# Homo sapiens MRPS15, Small ribosomal subunit protein uS15m (entries 1 to 201 of 605)

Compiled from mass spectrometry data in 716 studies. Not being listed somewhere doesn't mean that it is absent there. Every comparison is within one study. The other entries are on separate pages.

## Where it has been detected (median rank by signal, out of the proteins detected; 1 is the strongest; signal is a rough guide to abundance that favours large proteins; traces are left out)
* valve interstitial cells  rank 1000 of 7600 (1 study)
* CHME3 cells  rank 800 of 3800 (1 study)
* soleus muscle  rank 850 of 3600 (1 study)
* Flp-In T-REx 293 cells  rank 1300 of 8300 (1 study)
* KM12 cells  rank 1100 of 5500 (2 studies, 980 to 1200)
* aortic smooth muscle cells  rank 1100 of 5300 (1 study)
* Huh7 cells (Homo sapiens with MERS coronavirus)  rank 1300 of 6900 (1 study)
* LNCaP AI cells  rank 1300 of 6700 (1 study)
* N/TERT-1 keratinocytes  rank 1300 of 6900 (1 study)
* MCF7 and T47D cells  rank 1400 of 7400 (1 study)
* proximal tubular epithelial cells  rank 1300 of 6400 (1 study)
* KM12C cells  rank 1400 of 6800 (1 study)
* A549 cells (Homo sapiens with Simian adenovirus Y25 with Severe acute respiratory syndrome coronavirus 2)  rank 1300 of 6400 (1 study)
* MEL202 R625G-DEG cells  rank 1500 of 7900 (1 study)
* Ishikawa cells  rank 1500 of 6800 (1 study)
* foreskin fibroblasts  rank 1500 of 7200 (1 study)
* SNU-C5 cells (Homo sapiens with Escherichia coli)  rank 1700 of 9100 (1 study)
* BE(2)-C cells  rank 1600 of 7400 (1 study)
* OV231 cells  rank 1600 of 7200 (1 study)
* pericytes  rank 1500 of 6500 (1 study)
* fibroblasts (Homo sapiens with Human betaherpesvirus 5)  rank 1600 of 6900 (1 study)
* VL-17A cells  rank 1500 of 6100 (1 study)
* SNU-C5 cells  rank 1700 of 8000 (1 study)
* LS174T cells  rank 1500 of 6000 (1 study)
* telencephalic organoids  rank 1500 of 5900 (1 study)
* KM12SM cells  rank 1600 of 6700 (1 study)
* PEO1 cells  rank 1600 of 6300 (1 study)
* SW620 cells  rank 1700 of 6700 (4 studies, 1500 to 2300)
* H1299 cells  rank 1700 of 7300 (3 studies, 900 to 2300)
* limbal epithelial stem cells  rank 1300 of 4100 (1 study)
* MEG-01 cells  rank 1800 of 7300 (2 studies, 1300 to 2200)
* DAOY cells  rank 1700 of 7000 (1 study)
* Huh7 cells  rank 1800 of 7400 (9 studies, middle half 1500 to 2300)
* AC16 cells  rank 1700 of 6500 (2 studies, 1400 to 1900)
* colorectal cancer organoids  rank 1700 of 6200 (1 study)
* skull  rank 1200 of 3300 (1 study)
* IMR-90 cells  rank 1800 of 7500 (1 study)
* H460 cells  rank 1700 of 6500 (1 study)
* right atrium  rank 1600 of 5200 (2 studies, 1100 to 2000)
* kidney tubular epithelial cells  rank 2100 of 9200 (1 study)
* SW1463 cells  rank 2000 of 8600 (1 study)
* HepG2 cells  rank 1800 of 7000 (16 studies, middle half 1600 to 2200)
* kidney  rank 1600 of 5400 (2 studies, 1200 to 2000)
* KCNR cells  rank 2100 of 8700 (1 study)
* heart left ventricle  rank 1900 of 6800 (2 studies, 1600 to 2100)
* OVCAR-3 cells  rank 2100 of 8700 (2 studies)
* SK-N-SH cells (Homo sapiens with Severe acute respiratory syndrome coronavirus 2)  rank 1500 of 4600 (1 study)
* SW480 cells  rank 1900 of 6900 (7 studies, 940 to 2400)
* iPSC-derived cardioids  rank 1500 of 4600 (1 study)
* 293T cells  rank 2000 of 7600 (1 study)
* prefrontal cortex  rank 2100 of 8500 (1 study)
* breast  rank 1800 of 5900 (1 study)
* GSC456 glioblastoma stem cells  rank 2000 of 7000 (1 study)
* low-grade serous ovarian carcinoma cell lines  rank 1700 of 5500 (1 study)
* 293T cells (Homo sapiens with Severe acute respiratory syndrome coronavirus 2)  rank 2000 of 7600 (1 study)
* prostate cancer organoids  rank 2000 of 7100 (1 study)
* MCF10A cells  rank 1900 of 6800 (6 studies, 1100 to 2600)
* A549 cells  rank 2000 of 7100 (20 studies, middle half 1600 to 2600)
* iPSC-derived cardiomyocytes  rank 1600 of 4600 (4 studies, 1200 to 2000)
* HSC-6 cells  rank 1400 of 3200 (1 study)
* T-ALL cells  rank 2100 of 7500 (1 study)
* HT-29 cells  rank 2100 of 7500 (5 studies, 430 to 2800)
* OMM2.3 cells  rank 1400 of 3300 (1 study)
* pancreatic neuroendocrine neoplasm  rank 2000 of 7000 (1 study)
* induced hepatocytes  rank 1800 of 5900 (1 study)
* NB1 cells  rank 2200 of 8300 (2 studies, 2000 to 2400)
* rectal cancer  rank 1500 of 4000 (1 study)
* BT-20 cells  rank 2200 of 8100 (1 study)
* PSN1 cells  rank 2300 of 8900 (1 study)
* Huh7 cells (Homo sapiens with Severe acute respiratory syndrome coronavirus 2)  rank 1900 of 5900 (2 studies, 1800 to 2000)
* MFM223 and MDA-MB-231 cells  rank 2100 of 6900 (1 study)
* MUTZ-3 cells  rank 1600 of 4200 (1 study)
* bladder cancer cell lines  rank 1700 of 4900 (1 study)
* pluripotent stem cells  rank 1900 of 5600 (1 study)
* occipital artery  rank 1600 of 4200 (1 study)
* head and neck squamous cell carcinoma tumor  rank 2400 of 9200 (1 study)
* WM239A cells  rank 2100 of 7200 (1 study)
* QBI-293 cells  rank 2100 of 7000 (1 study)
* pericytes (Homo sapiens with Human immunodeficiency virus 1 with Severe acute respiratory syndrome coronavirus 2)  rank 2000 of 6500 (1 study)
* RD cells  rank 2200 of 7700 (2 studies, 1600 to 2800)
* KM12L4a cells  rank 1900 of 5600 (1 study)
* HCT116 cells  rank 2100 of 6700 (19 studies, middle half 1500 to 2800)
* breast tumor  rank 1900 of 5700 (2 studies, 1900 to 2000)
* SK-MEL-2 cells  rank 2100 of 6600 (1 study)
* A549 cells (Homo sapiens with Influenza A virus)  rank 2100 of 7100 (4 studies, 1600 to 3100)
* bone marrow mesenchymal stem cells  rank 2100 of 7100 (1 study)
* pericytes (Homo sapiens with Severe acute respiratory syndrome coronavirus 2)  rank 2100 of 6500 (1 study)
* induced neurons  rank 2200 of 7600 (3 studies, 1100 to 3300)
* SCC-25 cells  rank 1500 of 3300 (1 study)
* nasal epithelium ALI culture (Homo sapiens with Severe acute respiratory syndrome coronavirus 2)  rank 1700 of 4300 (1 study)
* SCC61 cells  rank 1500 of 3300 (1 study)
* embryoid bodies  rank 2200 of 7200 (1 study)
* midbrain organoids  rank 2100 of 6300 (1 study)
* skin tumor  rank 2100 of 6500 (1 study)
* iPSC-derived midbrain dopaminergic neurons  rank 2200 of 6800 (2 studies, 2000 to 2400)
* nasal epithelium ALI culture  rank 1700 of 4300 (1 study)
* OV81.2 cells  rank 2200 of 7200 (1 study)
* HK-2 cells (Homo sapiens with Severe acute respiratory syndrome coronavirus 2)  rank 1700 of 4300 (1 study)
* fibroblasts  rank 2200 of 7000 (4 studies, 1900 to 2600)
* T24 cells  rank 2300 of 7700 (2 studies, 1800 to 2800)
* A549-ACE2 cells  rank 2000 of 5700 (2 studies, 910 to 3100)
* lymphoma cell lines  rank 2500 of 9100 (1 study)
* 1BR3-hTERT cells  rank 2300 of 7400 (1 study)
* cholangiocytes  rank 2300 of 7500 (1 study)
* glioma stem cells  rank 2500 of 8500 (2 studies, 2200 to 2800)
* MD55A3 cells  rank 2400 of 7700 (1 study)
* Calu-3 cells (Homo sapiens with Severe acute respiratory syndrome coronavirus 2)  rank 2300 of 7400 (3 studies, 2100 to 3100)
* giant cell tumor of bone cells  rank 2300 of 7000 (1 study)
* HEK293T cells  rank 2100 of 6300 (27 studies, middle half 1600 to 2600)
* BLM cells  rank 2400 of 7700 (1 study)
* embryonic stem cells  rank 2300 of 7200 (5 studies, 1700 to 2900)
* K562 cells  rank 2100 of 6200 (17 studies, middle half 1900 to 2700)
* JSQ-3 cells  rank 1600 of 3300 (1 study)
* LUHMES cells  rank 1900 of 4700 (2 studies, 1700 to 2000)
* SiHa cells (Homo sapiens with Human papillomavirus type 16)  rank 1700 of 3900 (1 study)
* HEK293A cells  rank 1800 of 4400 (1 study)
* Huh7 cells (Homo sapiens with SARS coronavirus)  rank 2200 of 6500 (1 study)
* trophectoderm-like cells  rank 2600 of 8600 (1 study)
* HEK293 cells  rank 2300 of 6900 (35 studies, middle half 1900 to 2700)
* MDA-MB-468 cells  rank 2300 of 6700 (3 studies, 2300 to 3300)
* tumor pericytes  rank 2100 of 5600 (1 study)
* cancer cell lines  rank 2300 of 6900 (2 studies, 640 to 4000)
* EA.hy926 cells  rank 2500 of 7900 (2 studies, 1800 to 3200)
* CD4+ CAR-T cells  rank 2000 of 5100 (1 study)
* Calu-3 cells  rank 2400 of 7400 (2 studies, 2200 to 2700)
* LS180 cells  rank 2900 of 11000 (1 study)
* BT-549 cells  rank 2400 of 7200 (2 studies, 2100 to 2700)
* SW1990 cells  rank 2300 of 7000 (1 study)
* EBC-1 cells  rank 2000 of 5000 (2 studies, 320 to 3600)
* HEK293 Flp-In cells  rank 2600 of 8400 (1 study)
* neurons  rank 2100 of 5800 (1 study)
* SH-SY5Y cells  rank 2500 of 7500 (11 studies, middle half 2300 to 3100)
* HaCaT cells  rank 2400 of 7100 (4 studies, 1300 to 4300)
* JHOC-5 cells  rank 2400 of 6900 (2 studies, 2000 to 2700)
* HMy2.C1R cells  rank 2500 of 7700 (1 study)
* HD-MB03 cells  rank 1900 of 4300 (2 studies)
* liver spheroids  rank 2200 of 5900 (1 study)
* keratinocytes  rank 1900 of 4400 (2 studies)
* BT-474 cells  rank 2200 of 6100 (3 studies, 2100 to 3300)
* glioblastoma stem cells  rank 1400 of 2500 (1 study)
* iPSC-derived macrophages  rank 2300 of 6400 (2 studies, 2200 to 2400)
* RH36 cells  rank 1900 of 4300 (1 study)
* 22Rv1 cells  rank 2300 of 6300 (4 studies, 1400 to 3400)
* heart  rank 1900 of 4300 (2 studies, 1600 to 2200)
* endothelial colony forming cells  rank 2600 of 8300 (1 study)
* kidney endothelial cells  rank 2700 of 8500 (1 study)
* HT-1080 cells  rank 2600 of 8200 (3 studies, 1900 to 2700)
* SK-MEL-147 cells  rank 2600 of 8000 (1 study)
* MAST109 cells  rank 2700 of 8700 (1 study)
* osteosarcoma cells  rank 2500 of 7100 (1 study)
* neural stem cells  rank 2700 of 8400 (2 studies, 1700 to 3700)
* lung endothelial cells  rank 2700 of 8500 (1 study)
* EGI-1 cells  rank 2200 of 5800 (1 study)
* T-REx-293 cells  rank 2500 of 7100 (2 studies, 1900 to 3000)
* NALM-6 cells  rank 2600 of 8100 (1 study)
* RPMI-8226 cells  rank 2300 of 6200 (2 studies, 1600 to 3000)
* iPSC-derived neuronal cells  rank 2600 of 7600 (1 study)
* LNCaP cells  rank 2300 of 6100 (6 studies, 1100 to 4600)
* HAP1 cells  rank 2500 of 7100 (9 studies, middle half 2200 to 3000)
* differentiated neural progenitor cells  rank 2300 of 5900 (1 study)
* colon goblet cells  rank 2400 of 6800 (1 study)
* HFFF-TERT fibroblasts (Homo sapiens with Human betaherpesvirus 5)  rank 2600 of 7800 (1 study)
* MV4-11 cells  rank 2400 of 6700 (5 studies, 1800 to 3300)
* RKO cells  rank 2400 of 6500 (6 studies, 1400 to 3800)
* pancreatic cancer cells  rank 2300 of 5900 (2 studies, 1300 to 3300)
* CD4+CCR6+ T cells  rank 2100 of 5000 (1 study)
* urothelial cells  rank 2600 of 7500 (1 study)
* CuFi-5 cells  rank 1800 of 3700 (1 study)
* urothelial cells (Homo sapiens with BK polyomavirus)  rank 2600 of 7500 (1 study)
* stem cell-derived cerebral organoids  rank 2300 of 5600 (1 study)
* prostate cancer cells  rank 2800 of 8400 (2 studies, 2300 to 3200)
* SaOS-2 cells  rank 2200 of 5400 (2 studies, 1700 to 2700)
* A431 cells  rank 2700 of 7900 (3 studies, 2600 to 3000)
* neural progenitor cells  rank 2600 of 7300 (3 studies, 2200 to 2600)
* fibroblasts (Homo sapiens with Murine respirovirus)  rank 2600 of 7300 (1 study)
* MCF-7 cells  rank 2500 of 6400 (19 studies, middle half 1900 to 3000)
* HCT-15 cells  rank 2400 of 5900 (2 studies, 1300 to 3400)
* brain endothelial cells  rank 2800 of 8500 (1 study)
* K029A cells  rank 2500 of 6600 (1 study)
* AsPC-1 cells  rank 2500 of 6700 (1 study)
* left atrium  rank 2300 of 5300 (1 study)
* double-positive cells  rank 2400 of 5800 (1 study)
* U2OS cells  rank 2500 of 6500 (14 studies, middle half 2200 to 2800)
* hepatocytes  rank 2200 of 5100 (3 studies, 2000 to 2700)
* mobilized peripheral blood CD34+ cells  rank 2800 of 8300 (1 study)
* cultured cancer cells  rank 2900 of 8300 (1 study)
* skin fibroblasts  rank 2400 of 5700 (3 studies, 950 to 5000)
* skeletal muscle  rank 2100 of 4400 (2 studies, 1400 to 2800)
* PC-3 and PC-3M cells  rank 1600 of 2600 (1 study)
* T cells  rank 2200 of 5100 (3 studies, 2000 to 2700)
* A2780 cells  rank 2700 of 7300 (3 studies, 2300 to 3000)
* intestine  rank 1600 of 2600 (1 study)
* H441 cells  rank 2800 of 7700 (2 studies, 2000 to 3600)
* U-87 MG cells  rank 2700 of 7400 (3 studies, 1700 to 3600)
* osteoblasts  rank 2600 of 7100 (1 study)
* iPSC-derived cardiac cells  rank 2600 of 6800 (1 study)
* KMS-34 cells  rank 2200 of 4700 (1 study)
* HUVEC  rank 2600 of 6500 (5 studies, 1700 to 3900)
* intrahepatic cholangiocarcinoma cell lines  rank 1600 of 2700 (1 study)
* aortic endothelial cells  rank 2500 of 6100 (2 studies, 2200 to 2800)
* LS1034 cells  rank 2900 of 7900 (1 study)